Title: Acad10 Acyl-CoA dehydrogenase family, member 10 in Rattus norvegicus

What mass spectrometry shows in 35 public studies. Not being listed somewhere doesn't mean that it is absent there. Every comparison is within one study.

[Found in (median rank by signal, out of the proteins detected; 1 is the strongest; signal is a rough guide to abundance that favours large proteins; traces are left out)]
lung [rank 170 of 5100 (1 study)]
submandibular gland [rank 250 of 4700 (1 study)]
left ventricle [rank 320 of 5400 (1 study)]
right ventricle [rank 340 of 5300 (1 study)]
atrial cardiomyocytes [rank 330 of 4400 (1 study)]
skeletal muscle [rank 330 of 3400 (1 study)]
bone marrow mesenchymal stromal cells [rank 700 of 7300 (1 study)]
kidney [rank 720 of 5100 (3 studies, 79 to 890)]
left atrium [rank 820 of 5600 (1 study)]
right atrium [rank 860 of 5700 (1 study)]
PC12 cells [rank 750 of 3900 (1 study)]
liver [rank 740 of 3500 (8 studies, middle half 520 to 850)]
heart [rank 610 of 2100 (6 studies, 180 to 820)]
heart left ventricle [rank 850 of 3000 (2 studies, 550 to 1200)]
primary hepatocytes [rank 840 of 2200 (1 study)]
neurointermediate lobe of pituitary [rank 1600 of 7400 (2 studies, 210 to 3000)]
brain [rank 1700 of 5400 (2 studies, 280 to 3200)]
frontal cortex [rank 2000 of 5800 (2 studies, 450 to 3600)]
cardiomyocytes [rank 2200 of 5500 (1 study)]
prostate [rank 2700 of 3900 (1 study)]
hippocampus [rank 5400 of 8500 (2 studies, 5300 to 5600)]
INS-1E cells [rank 6600 of 10000 (1 study)]

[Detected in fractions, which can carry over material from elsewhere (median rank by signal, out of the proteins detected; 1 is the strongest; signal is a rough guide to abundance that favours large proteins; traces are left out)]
right ventricle, mitochondria [rank 580 of 2500 (1 study)]

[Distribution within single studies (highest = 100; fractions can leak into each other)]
left ventricle 100, right ventricle 86, left atrium 21, right atrium 20
kidney 100, testis 7, lung 5
kidney 100, testis 57, lung 36, skeletal muscle 20
liver 100, kidney 58, testis 44, brain 11

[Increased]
membrane-enriched fraction of rat L6 myoblast cell line differentiated into myotubes | 7-day myotubes vs undifferentiated myoblasts | 1.6-fold (n=3)

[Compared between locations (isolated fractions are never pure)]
Rattus norvegicus | brain vs liver | 9.3-fold lower (n=3)
Rattus norvegicus INS-1E cells | membrane fraction vs total lysate | 2-fold higher (n=3)
Rattus norvegicus | kidney vs liver | 1.8-fold lower (n=3)
heart tissue of rats | left atrium vs left ventricle | 4.4-fold lower (n=3)
Rattus norvegicus | lung vs kidney | 3-fold lower (n=4)
heart tissue of rats | right atrium vs right ventricle | 4.3-fold lower (n=3)
Rattus norvegicus | leg muscle vs kidney | 4.6-fold lower (n=4)
Rattus norvegicus | testis vs kidney | 1.7-fold lower (n=4)
Rattus norvegicus | testis vs liver | 2.1-fold lower (n=3)